ADAMTS14 A disintegrin and metalloproteinase with thrombospondin motifs 14, Homo sapiens

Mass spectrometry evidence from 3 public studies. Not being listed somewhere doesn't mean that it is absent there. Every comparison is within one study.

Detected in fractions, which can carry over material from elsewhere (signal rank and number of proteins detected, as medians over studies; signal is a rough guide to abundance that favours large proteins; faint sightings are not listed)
- iPSC-derived astrocytes, extracellular vesicles	rank 960 of 3600 (1 study)

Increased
- concentrated conditioned medium of human bone marrow-derived multipotent stromal cells cultured in serum-free medium; CHIR99021 vs untreated: 2.9x (n=4)
- human HCT116 cells with auxin-inducible degron-tagged UPF1; auxin-induced UPF1 depletion (6 h) vs DMSO: 3.5x (n=4)
- human HCT116 cells with auxin-inducible degron-tagged UPF1; auxin-induced UPF1 depletion (12 h) vs DMSO: 7.3x (n=3)
- human HCT116 cells with auxin-inducible degron-tagged UPF1; auxin-induced UPF1 depletion (15 h) vs DMSO: 5.8x (n=5)
- human HCT116 cells with auxin-inducible degron-tagged UPF1; auxin-induced UPF1 depletion (18 h) vs DMSO: 5x (n=5)
- human HCT116 cells with auxin-inducible degron-tagged UPF1; auxin-induced UPF1 depletion (24 h) vs DMSO: 8.2x (n=4)
- small extracellular vesicles from the supernatant of human iPSC-derived astrocytes; JC polyomavirus infection (day 14) vs mock infection: 6.3x (n=4)